## Polar metabolites in blood plasma of 6-month-old human infants

This dataset covers plasma from 6-month-old children of mothers who were randomized during pregnancy. The mothers took either fish oil supplying the omega-3 fatty acids EPA and DHA or an olive oil placebo until one week after delivery, and both offspring groups are combined here. Small polar metabolites were measured by untargeted reversed-phase LC-MS/MS in positive ion mode.

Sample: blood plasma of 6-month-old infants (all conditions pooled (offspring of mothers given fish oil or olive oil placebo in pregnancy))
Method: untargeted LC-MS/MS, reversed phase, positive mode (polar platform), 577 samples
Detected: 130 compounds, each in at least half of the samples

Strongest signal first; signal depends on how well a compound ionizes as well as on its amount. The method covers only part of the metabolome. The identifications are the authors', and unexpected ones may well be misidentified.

| Rank | Name | Found in |
| --- | --- | --- |
| 1 | Glutamine | 577/577 |
| 2 | Proline | 577/577 |
| 3 | Creatine | 577/577 |
| 4 | Carnitine | 577/577 |
| 5 | Alanine | 577/577 |
| 6 | Leucine | 577/577 |
| 7 | Betaine | 577/577 |
| 8 | Valine | 577/577 |
| 9 | Isoleucine | 577/577 |
| 10 | Phenylalanine | 577/577 |
| 11 | Arginine | 577/577 |
| 12 | Tryptophan | 577/577 |
| 13 | Urea | 577/577 |
| 14 | Lysine | 577/577 |
| 15 | Threonine | 577/577 |
| 16 | CAR 2:0 | 577/577 |
| 17 | Glutamic acid | 577/577 |
| 18 | Ornithine | 577/577 |
| 19 | Citrulline | 577/577 |
| 20 | Tyrosine | 577/577 |
| 21 | Creatinine | 577/577 |
| 22 | Choline | 577/577 |
| 23 | Serine | 577/577 |
| 24 | Methionine | 577/577 |
| 25 | Asparagine | 577/577 |
| 26 | trans-4-Hydroxyproline | 577/577 |
| 27 | Glycine | 577/577 |
| 28 | Pro-Hyp-Pro | 574/577 |
| 29 | Taurine | 577/577 |
| 30 | 5-(Trimethylammonio)pentanoic acid | 575/577 |
| 31 | gamma-Glutamylglutamine | 577/577 |
| 32 | 2-Aminobutyric acid | 577/577 |
| 33 | ADMA or SDMA | 577/577 |
| 34 | Dimethylglycine | 577/577 |
| 35 | 1-Methylhistidine | 577/577 |
| 36 | Phosphate | 577/577 |
| 37 | Pyroglutamine | 577/577 |
| 38 | Carnosine | 572/577 |
| 39 | Pipecolic acid | 570/577 |
| 40 | Kynurenine | 577/577 |
| 41 | CAR 3:0 | 577/577 |
| 42 | Aspartic acid | 577/577 |
| 43 | Deoxycarnitine | 577/577 |
| 44 | 3-Aminoisobutyric acid | 576/577 |
| 45 | Homoarginine | 577/577 |
| 46 | Sarcosine | 577/577 |
| 47 | N6,N6,N6-Trimethyllysine | 577/577 |
| 48 | Methionine sulfoxide | 577/577 |
| 49 | CAR 4:0 | 577/577 |
| 50 | 2-Piperidinone | 451/577 |
| 51 | 4-Acetamidobutanoic acid | 577/577 |
| 52 | Phosphocholine | 577/577 |
| 53 | gamma-Glutamylglycine | 577/577 |
| 54 | beta-Alanine | 577/577 |
| 55 | 2-Methylserine | 576/577 |
| 56 | Cysteine | 577/577 |
| 57 | Cysteinylglycine disulfide | 577/577 |
| 58 | Stachydrine | 559/577 |
| 59 | N-Acetylisoputreanine | 577/577 |
| 60 | 1-Methylnicotinamide | 577/577 |
| 61 | Thioproline | 577/577 |
| 62 | Trigonelline | 554/577 |
| 63 | Trimethylamine N-oxide | 553/577 |
| 64 | Glycerophosphoethanolamine | 577/577 |
| 65 | S-Methylcysteine sulfoxide | 577/577 |
| 66 | CAR 5:0 | 571/577 |
| 67 | Theobromine | 418/577 |
| 68 | Tryptophan betaine | 483/577 |
| 69 | Nicotinamide | 577/577 |
| 70 | N1-Acetylspermidine or N8-Acetylspermidine | 577/577 |
| 71 | AMP | 576/577 |
| 72 | N-Acetylglycine | 577/577 |
| 73 | Phosphoethanolamine | 576/577 |
| 74 | N-Acetylglucosamine or N-Acetylgalactosamine | 577/577 |
| 75 | 1-Methyl-4-imidazoleacetic acid | 577/577 |
| 76 | N-Acetylputrescine | 577/577 |
| 77 | 5-Hydroxylysine | 577/577 |
| 78 | gamma-Glutamylalanine | 573/577 |
| 79 | N-Methylpipecolic acid | 540/577 |
| 80 | Quinolinic acid | 577/577 |
| 81 | gamma-Glutamylthreonine | 577/577 |
| 82 | 3-Methoxytyrosine | 577/577 |
| 83 | N-Acetylhistidine | 573/577 |
| 84 | Imidazolelactic acid | 577/577 |
| 85 | 1-Pyrroline-5-carboxylic acid | 574/577 |
| 86 | gamma-Glutamyllysine | 572/577 |
| 87 | N-Methylproline | 442/577 |
| 88 | 1-Methyladenosine | 576/577 |
| 89 | 3-Hydroxybutyrylcarnitine | 571/577 |
| 90 | Picolinic acid | 562/577 |
| 91 | Hydroxyasparagine | 577/577 |
| 92 | CAR 6:0;DC | 571/577 |
| 93 | 5-Methylthioribose | 577/577 |
| 94 | N-Acetylarginine | 574/577 |
| 95 | gamma-Glutamylglutamic acid | 568/577 |
| 96 | CAR 8:0;DC | 544/577 |
| 97 | Cystine | 456/577 |
| 98 | 2-Hydroxyglutaric acid | 573/577 |
| 99 | 1-Ribosylimidazoleacetic acid | 565/577 |
| 100 | 5-(Galactosylhydroxy)lysine | 577/577 |
| 101 | Hypotaurine | 575/577 |
| 102 | 4-Hydroxyglutamic acid | 574/577 |
| 103 | Ergothioneine | 467/577 |
| 104 | Methyl glucopyranoside | 535/577 |
| 105 | Methionine sulfone | 577/577 |
| 106 | N1,N12-Diacetylspermine | 568/577 |
| 107 | Imidazoleacetic acid | 562/577 |
| 108 | N-Acetylaspartylglutamic acid | 571/577 |
| 109 | Succinylcarnitine | 575/577 |
| 110 | gamma-Glutamylcitrulline | 550/577 |
| 111 | CAR 5:0;DC | 569/577 |
| 112 | N-Acetylglutamic acid | 556/577 |
| 113 | N2,N2-Dimethylguanosine | 576/577 |
| 114 | 3-Ureidopropionic acid | 576/577 |
| 115 | Formiminoglutamic acid | 557/577 |
| 116 | 2'-O-Methylcytidine | 455/577 |
| 117 | gamma-Glutamylhistidine | 558/577 |
| 118 | 2-Oxoarginine | 544/577 |
| 119 | Cystathionine | 524/577 |
| 120 | Imidazolepropionic acid | 441/577 |
| 121 | gamma-Glutamylphenylalanine | 537/577 |
| 122 | 4-Guanidinobutanoic acid | 471/577 |
| 123 | Adenine | 491/577 |
| 124 | 5'-Methylthioadenosine | 422/577 |
| 125 | 3-Phosphoglyceric acid | 490/577 |
| 126 | 5-Hydroxyindoleacetic acid | 489/577 |
| 127 | Glycerol 3-phosphate | 535/577 |
| 128 | Argininic acid | 449/577 |
| 129 | Indoleacetylcarnitine | 407/577 |
| 130 | Lanthionine | 419/577 |

Glutamine, proline, creatine and carnitine lead, followed by branched-chain and aromatic amino acids. Urea-cycle metabolites are well represented, including urea, ornithine, citrulline and arginine. Hydroxyproline and the tripeptide Pro-Hyp-Pro, which derive from collagen breakdown, are also detected.